Effect of dexamethasone on proteins released by injured, cytokine-treated human articular cartilage explants

Human knee cartilage explants from one donor received a single compressive impact injury and were then cultured for three weeks with TNF-α, IL-6 and soluble IL-6 receptor, with or without 100 nM dexamethasone. The combined injury and inflammation models post-traumatic osteoarthritis. Dexamethasone is a glucocorticoid with anti-inflammatory effects.

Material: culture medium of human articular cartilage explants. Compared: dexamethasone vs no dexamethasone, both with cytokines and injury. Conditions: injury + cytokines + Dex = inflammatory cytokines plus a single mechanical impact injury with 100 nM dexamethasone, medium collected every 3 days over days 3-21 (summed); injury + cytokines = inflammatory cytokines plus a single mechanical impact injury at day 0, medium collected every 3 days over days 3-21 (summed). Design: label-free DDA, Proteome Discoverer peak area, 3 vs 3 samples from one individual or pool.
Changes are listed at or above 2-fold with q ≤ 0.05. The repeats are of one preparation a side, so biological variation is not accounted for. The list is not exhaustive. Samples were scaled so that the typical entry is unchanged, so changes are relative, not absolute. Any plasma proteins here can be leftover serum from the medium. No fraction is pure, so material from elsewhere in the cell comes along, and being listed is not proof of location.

Of 453 proteins tested, 2 were higher and none lower in “injury + cytokines + Dex” than in “injury + cytokines”.

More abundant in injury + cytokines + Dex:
  CST3, Cystatin-C [P01034]  9.5×, 3/3 agree
  SERPINA3, Alpha-1-antichymotrypsin [P01011]  8.3×, 3/3 agree

The two proteins raised by dexamethasone, cystatin C and alpha-1-antichymotrypsin, are both protease inhibitors, and SERPINA3 is a well-known glucocorticoid-responsive gene. All replicates come from a single donor, so they are repeats and not independent individuals.